**Sulfotransferase 1B1 (SULT1B1), Bos taurus**

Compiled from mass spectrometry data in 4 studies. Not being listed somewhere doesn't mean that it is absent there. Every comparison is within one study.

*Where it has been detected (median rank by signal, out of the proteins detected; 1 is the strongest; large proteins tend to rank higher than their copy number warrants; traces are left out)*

kidney	#580 of 5200 (1 study)
rumen epithelium	#1100 of 3000 (1 study)
soft palate epithelial cells (Bos taurus with Foot-and-mouth disease virus)	#1200 of 2400 (1 study)

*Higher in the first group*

small extracellular vesicles isolated by ultracentrifugation from foetal bovine serum; heat inactivation after EV depletion vs no heat inactivation: 3.8x (n=3)
small extracellular vesicles isolated by ultracentrifugation from foetal bovine serum; heat inactivation after EV depletion vs heat inactivation before EV depletion: 2.6x (n=3)